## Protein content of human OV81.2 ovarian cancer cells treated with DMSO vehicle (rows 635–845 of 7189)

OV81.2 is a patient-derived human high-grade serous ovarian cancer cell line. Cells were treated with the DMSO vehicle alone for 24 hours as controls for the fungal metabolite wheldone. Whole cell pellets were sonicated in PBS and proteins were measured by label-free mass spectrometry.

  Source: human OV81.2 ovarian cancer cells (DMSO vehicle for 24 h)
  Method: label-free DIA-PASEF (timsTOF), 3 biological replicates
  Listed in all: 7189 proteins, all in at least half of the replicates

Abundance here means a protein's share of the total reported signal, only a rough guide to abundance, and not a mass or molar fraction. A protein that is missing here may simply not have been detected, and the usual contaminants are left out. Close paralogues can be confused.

635. ENO3 [P13929] [330 ppm]
636. YWHAH [Q04917] [330 ppm]
637. RRM1 [P23921] [330 ppm]
638. NDUFS8 [O00217] [330 ppm]
639. EIF1 [P41567] [330 ppm]
640. SRI [P30626] [330 ppm]
641. TXNDC12 [O95881] [320 ppm]
642. CTR9 [Q6PD62] [320 ppm]
643. MAPT [P10636] [320 ppm]
644. UVRAG [Q9P2Y5] [320 ppm]
645. RPS15 [P62841] [320 ppm]
646. PSMG1 [O95456] [320 ppm]
647. SRSF6 [Q13247] [320 ppm]
648. PAIP1 [Q9H074] [320 ppm]
649. CDC42 [P60953] [320 ppm]
650. YARS1 [P54577] [320 ppm]
651. IDH3A [P50213] [320 ppm]
652. PSMC5 [P62195] [320 ppm]
653. NUDCD2 [Q8WVJ2] [320 ppm]
654. CAP1 [Q01518] [320 ppm]
655. USP5 [P45974] [320 ppm]
656. NDUFS3 [O75489] [320 ppm]
657. PFDN5 [Q99471] [320 ppm]
658. CS [O75390] [320 ppm]
659. CORO1C [Q9ULV4] [320 ppm]
660. ERP29 [P30040] [320 ppm]
661. MAD2L1 [Q13257] [310 ppm]
662. SLC3A2 [P08195] [310 ppm]
663. RNPEP [Q9H4A4] [310 ppm]
664. DNAJC7 [Q99615] [310 ppm]
665. TMED10 [P49755] [310 ppm]
666. PPID [Q08752] [310 ppm]
667. BCLAF1 [Q9NYF8] [310 ppm]
668. MRPL19 [P49406] [310 ppm]
669. GCN1 [Q92616] [310 ppm]
670. SMARCA5 [O60264] [310 ppm]
671. ILF2 [Q12905] [310 ppm]
672. DDX18 [Q9NVP1] [310 ppm]
673. NDUFA13 [Q9P0J0] [310 ppm]
674. BUB3 [O43684] [310 ppm]
675. ELOB [Q15370] [310 ppm]
676. RCC2 [Q9P258] [310 ppm]
677. AP2B1 [P63010] [310 ppm]
678. ACAT1 [P24752] [310 ppm]
679. EIF5 [P55010] [310 ppm]
680. BCAP31 [P51572] [300 ppm]
681. PDHA1 [P08559] [300 ppm]
682. FADS2 [O95864] [300 ppm]
683. NDUFAB1 [O14561] [300 ppm]
684. NTMT1 [Q9BV86] [300 ppm]
685. MUC16 [Q8WXI7] [300 ppm]
686. U2AF1 [Q01081] [300 ppm]
687. HARS1 [P12081] [300 ppm]
688. EFTUD2 [Q15029] [300 ppm]
689. PUM2 [Q8TB72] [300 ppm]
690. CBX5 [P45973] [300 ppm]
691. EIF4G2 [P78344] [300 ppm]
692. ABCE1 [P61221] [300 ppm]
693. PLS3 [P13797] [300 ppm]
694. LMAN1 [P49257] [290 ppm]
695. HYOU1 [Q9Y4L1] [290 ppm]
696. STAT1 [P42224] [290 ppm]
697. EIF3M [Q7L2H7] [290 ppm]
698. NSDHL [Q15738] [290 ppm]
699. PGRMC1 [O00264] [290 ppm]
700. AIMP1 [Q12904] [290 ppm]
701. DRG1 [Q9Y295] [290 ppm]
702. RBM39 [Q14498] [290 ppm]
703. IDE [P14735] [290 ppm]
704. CAPRIN1 [Q14444] [290 ppm]
705. OTUB1 [Q96FW1] [290 ppm]
706. AAMP [Q13685] [290 ppm]
707. CBX1 [P83916] [290 ppm]
708. NOP2 [P46087] [290 ppm]
709. RAC1 [P63000] [290 ppm]
710. CARHSP1 [Q9Y2V2] [290 ppm]
711. SMC2 [O95347] [290 ppm]
712. RAD23B [P54727] [290 ppm]
713. NDUFA9 [Q16795] [290 ppm]
714. PDHB [P11177] [290 ppm]
715. SUMO2 [P61956] [290 ppm]
716. POTEKP [Q9BYX7] [290 ppm]
717. TECR [Q9NZ01] [280 ppm]
718. NPEPPS [P55786] [280 ppm]
719. PTMA [P06454] [280 ppm]
720. GRHPR [Q9UBQ7] [280 ppm]
721. GNAI2 [P04899] [280 ppm]
722. RPL34 [P49207] [280 ppm]
723. MACROH2A1 [O75367] [280 ppm]
724. SLC25A11 [Q02978] [280 ppm]
725. EIF3H [O15372] [280 ppm]
726. UCHL5 [Q9Y5K5] [280 ppm]
727. ENY2 [Q9NPA8] [280 ppm]
728. PPP6C [O00743] [280 ppm]
729. NAP1L4 [Q99733] [280 ppm]
730. DEK [P35659] [280 ppm]
731. NUP155 [O75694] [280 ppm]
732. SNRPD2 [P62316] [280 ppm]
733. GTF2I [P78347] [280 ppm]
734. PSMA2 [P25787] [280 ppm]
735. EIF5B [O60841] [280 ppm]
736. LMNB2 [Q03252] [280 ppm]
737. GCLM [P48507] [280 ppm]
738. THOP1 [P52888] [280 ppm]
739. SNX3 [O60493] [280 ppm]
740. PRPF40A [O75400] [280 ppm]
741. PRPSAP2 [O60256] [270 ppm]
742. ESYT1 [Q9BSJ8] [270 ppm]
743. ALDH18A1 [P54886] [270 ppm]
744. SURF4 [O15260] [270 ppm]
745. SEC11A [P67812] [270 ppm]
746. PABPC4 [Q13310] [270 ppm]
747. ALDOC [P09972] [270 ppm]
748. MAPK14 [Q16539] [270 ppm]
749. UBXN1 [Q04323] [270 ppm]
750. ANXA7 [P20073] [270 ppm]
751. ZNF207 [O43670] [270 ppm]
752. BID [P55957] [270 ppm]
753. MOB1A [Q9H8S9] [270 ppm]
754. TWF1 [Q12792] [270 ppm]
755. EIF3D [O15371] [270 ppm]
756. EIF3J [O75822] [270 ppm]
757. NAT10 [Q9H0A0] [270 ppm]
758. UQCR10 [Q9UDW1] [270 ppm]
759. RPF2 [Q9H7B2] [270 ppm]
760. ABCF1 [Q8NE71] [270 ppm]
761. IDI1 [Q13907] [270 ppm]
762. SRRT [Q9BXP5] [270 ppm]
763. LSM1 [O15116] [270 ppm]
764. API5 [Q9BZZ5] [270 ppm]
765. VPS4A [Q9UN37] [260 ppm]
766. JPT1 [Q9UK76] [260 ppm]
767. TRADD [Q15628] [260 ppm]
768. TAF15 [Q92804] [260 ppm]
769. MRPL58 [Q14197] [260 ppm]
770. TPR [P12270] [260 ppm]
771. KPNA4 [O00629] [260 ppm]
772. TRAP1 [Q12931] [260 ppm]
773. CTBP2 [P56545] [260 ppm]
774. MOGS [Q13724] [260 ppm]
775. PLXNA2 [O75051] [260 ppm]
776. QARS1 [P47897] [260 ppm]
777. RER1 [O15258] [260 ppm]
778. ACADVL [P49748] [260 ppm]
779. KDM1A [O60341] [260 ppm]
780. DYNC1LI1 [Q9Y6G9] [260 ppm]
781. ALDH9A1 [P49189] [260 ppm]
782. RAB6A [P20340] [260 ppm]
783. PDCD5 [O14737] [260 ppm]
784. SARS1 [P49591] [260 ppm]
785. NOLC1 [Q14978] [260 ppm]
786. ARL3 [P36405] [260 ppm]
787. RPN2 [P04844] [260 ppm]
788. MRPL11 [Q9Y3B7] [260 ppm]
789. PSMD12 [O00232] [260 ppm]
790. ADSS2 [P30520] [260 ppm]
791. LUC7L3 [O95232] [260 ppm]
792. PPM1G [O15355] [260 ppm]
793. PLOD1 [Q02809] [260 ppm]
794. SNRPB2 [P08579] [260 ppm]
795. BSG [P35613] [260 ppm]
796. PPP1CB [P62140] [260 ppm]
797. SRP68 [Q9UHB9] [250 ppm]
798. PLIN3 [O60664] [250 ppm]
799. ACO2 [Q99798] [250 ppm]
800. P3H1 [Q32P28] [250 ppm]
801. MTA2 [O94776] [250 ppm]
802. GSN [P06396] [250 ppm]
803. EDC4 [Q6P2E9] [250 ppm]
804. IDH3B [O43837] [250 ppm]
805. TARDBP [Q13148] [250 ppm]
806. VAMP8 [Q9BV40] [250 ppm]
807. PCMT1 [P22061] [250 ppm]
808. BZW1 [Q7L1Q6] [250 ppm]
809. MESD [Q14696] [250 ppm]
810. GBE1 [Q04446] [250 ppm]
811. RRP12 [Q5JTH9] [250 ppm]
812. UQCRQ [O14949] [250 ppm]
813. ATP6V1B2 [P21281] [250 ppm]
814. NAA50 [Q9GZZ1] [250 ppm]
815. SEH1L [Q96EE3] [250 ppm]
816. NUP98 [P52948] [250 ppm]
817. SRP14 [P37108] [250 ppm]
818. DNM1L [O00429] [250 ppm]
819. ATP5MK [Q96IX5] [250 ppm]
820. GFPT1 [Q06210] [250 ppm]
821. PABPN1 [Q86U42] [250 ppm]
822. CDK1 [P06493] [250 ppm]
823. MOV10 [Q9HCE1] [250 ppm]
824. BRIX1 [Q8TDN6] [250 ppm]
825. TCEA1 [P23193] [250 ppm]
826. IARS2 [Q9NSE4] [250 ppm]
827. USP7 [Q93009] [250 ppm]
828. TOP2A [P11388] [250 ppm]
829. COPA [P53621] [240 ppm]
830. SNRPD1 [P62314] [240 ppm]
831. CAMSAP1 [Q5T5Y3] [240 ppm]
832. GMPS [P49915] [240 ppm]
833. ATP2A2 [P16615] [240 ppm]
834. HEXB [P07686] [240 ppm]
835. MARS1 [P56192] [240 ppm]
836. RBM3 [P98179] [240 ppm]
837. NSFL1C [Q9UNZ2] [240 ppm]
838. PSMB3 [P49720] [240 ppm]
839. NSUN2 [Q08J23] [240 ppm]
840. SRP54 [P61011] [240 ppm]
841. RBM4 [Q9BWF3] [240 ppm]
842. CALU [O43852] [240 ppm]
843. SLC16A1 [P53985] [240 ppm]
844. ZYX [Q15942] [240 ppm]
845. PRMT5 [O14744] [240 ppm]